Arabidopsis thaliana Probable arabinose 5-phosphate isomerase (SETH3) [Q9M1T1]

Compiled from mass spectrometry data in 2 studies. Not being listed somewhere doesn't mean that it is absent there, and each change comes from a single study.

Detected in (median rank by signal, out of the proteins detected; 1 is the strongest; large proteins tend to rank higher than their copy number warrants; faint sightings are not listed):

whole plant — rank 4400 of 10000 (1 study)

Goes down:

24 h white light vs 0 h (etiolated), in whole seedlings of Arabidopsis thaliana Col-0 grown 3 days in the dark: 3.9-fold (n=3)
96 h white light vs 0 h (etiolated), in whole seedlings of Arabidopsis thaliana Col-0 grown 3 days in the dark: 8.9-fold (n=3)